== SCO5520 (L-glutamate gamma-semialdehyde dehydrogenase) in Streptomyces coelicolor ==

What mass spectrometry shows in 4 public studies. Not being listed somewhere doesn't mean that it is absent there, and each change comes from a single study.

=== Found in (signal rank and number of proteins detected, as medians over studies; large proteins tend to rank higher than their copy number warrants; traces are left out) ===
  cultured cells | no. 47 of 2000 (3 studies, 19 to 810)

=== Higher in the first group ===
  strain 2H1I vs wild type — Streptomyces coelicolor colonies grown on SFM agar — 15-fold (n=3)
  strain 9H1A vs wild type — Streptomyces coelicolor colonies grown on SFM agar — 12-fold (n=3)

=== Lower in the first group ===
  tetracycline (0.25 µg/ml, 2 h) vs untreated, in wild type — 70S ribosome fractions from wild-type Streptomyces coelicolor A3(2) cells — 2.2-fold (n=4)